PE O-20:1_20:4

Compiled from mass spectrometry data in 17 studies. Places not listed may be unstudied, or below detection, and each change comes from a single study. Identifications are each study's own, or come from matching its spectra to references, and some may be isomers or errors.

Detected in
- left ventricle (Homo sapiens)	2 studies
- liver (Mus musculus)	2 studies
- skeletal muscle (Danio rerio)	1 study
- A549 cells (Homo sapiens)	1 study
- A549 cells (Homo sapiens with Rickettsia parkeri)	1 study
- blood plasma (Homo sapiens)	1 study
- MIA PaCa-2 cells (Homo sapiens)	1 study
- PANC-1 cells (Homo sapiens)	1 study
- adrenal gland (Mus musculus)	1 study
- brain (Mus musculus)	1 study
- brown adipose tissue (Mus musculus)	1 study
- ear skin (Mus musculus)	1 study
- kidney (Mus musculus)	1 study
- skeletal muscle (Mus musculus)	1 study
- small intestine (Mus musculus)	1 study
- lung airways (Mus musculus)	1 study
- lung (Mus musculus)	1 study
- lung (Mus musculus with Mycobacterium tuberculosis)	1 study
- blood plasma (Mus musculus)	1 study
- bone marrow-derived macrophages (Mus musculus)	1 study
- blood plasma (Rattus norvegicus)	1 study

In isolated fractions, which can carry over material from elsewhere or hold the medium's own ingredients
- skeletal muscle, mitochondria (Mus musculus)	1 study

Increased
- outer layer of 3D spheroid vs 2D monolayer — human HCT 116 colon carcinoma cells — 2.8x (n=4)

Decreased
- lauric acid-rich diet vs normal chow, both with vehicle — plasma of female mice with experimental autoimmune encephalomyelitis — 4.5x (n=9)
- Fads2 knockout vs wild type — brain of 8-10 week old male C57BL/6J mice — 1.8x (n=3)
- Fads2 knockout vs wild type — brown adipose tissue of 8-10 week old male C57BL/6J mice — 4.2x (n=3)
- Fads2 knockout vs wild type — ear skin of 8-10 week old male C57BL/6J mice — 2.3x (n=3)
- Fads2 knockout vs wild type — kidney of 8-10 week old male C57BL/6J mice — 3x (n=3)
- Fads2 knockout vs wild type — liver of 8-10 week old male C57BL/6J mice — 2.7x (n=3)
- gemcitabine-resistant vs control — human Panc1 pancreatic ductal adenocarcinoma cells — 1.8x (n=3)
- Fads2 knockout vs wild type — skeletal muscle of 8-10 week old male C57BL/6J mice — 2x (n=3)
- Fads2 knockout vs wild type — small intestine of 8-10 week old male C57BL/6J mice — 5.6x (n=3)